PE P-40:7

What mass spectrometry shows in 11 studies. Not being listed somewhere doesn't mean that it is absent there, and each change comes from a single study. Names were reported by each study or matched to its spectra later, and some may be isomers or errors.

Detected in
• MDA-MB-468 cells (Homo sapiens); 1 study
• blood serum (Homo sapiens); 1 study
• BT-549 cells (Homo sapiens); 1 study
• 22Rv1 cells (Homo sapiens); 1 study
• thyroid (Homo sapiens); 1 study
• blood plasma (Homo sapiens); 1 study
• frontal cortex (Homo sapiens); 1 study
• cerebral cortex (Mus musculus); 1 study
• feces (Mus musculus); 1 study
• liver (Mus musculus); 1 study
• brain (Mus musculus); 1 study
• blood plasma (Rattus norvegicus); 1 study
• hippocampus (Rattus norvegicus); 1 study
• cortex (Rattus norvegicus); 1 study
• hypothalamus (Rattus norvegicus); 1 study
• gastrocnemius muscle (Rattus norvegicus); 1 study
• skeletal muscle (vastus lateralis) (Rattus norvegicus); 1 study
• heart (Rattus norvegicus); 1 study
• kidney (Rattus norvegicus); 1 study
• adrenal gland (Rattus norvegicus); 1 study
• colon (Rattus norvegicus); 1 study
• spleen (Rattus norvegicus); 1 study
• ovary (Rattus norvegicus); 1 study
• lung (Rattus norvegicus); 1 study
• small intestine (Rattus norvegicus); 1 study
• liver (Rattus norvegicus); 1 study
• brown adipose tissue (Rattus norvegicus); 1 study
• white adipose tissue (Rattus norvegicus); 1 study
• vena cava (Rattus norvegicus); 1 study

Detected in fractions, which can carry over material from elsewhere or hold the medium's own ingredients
• frontal cortex, extracellular vesicles (Homo sapiens); 1 study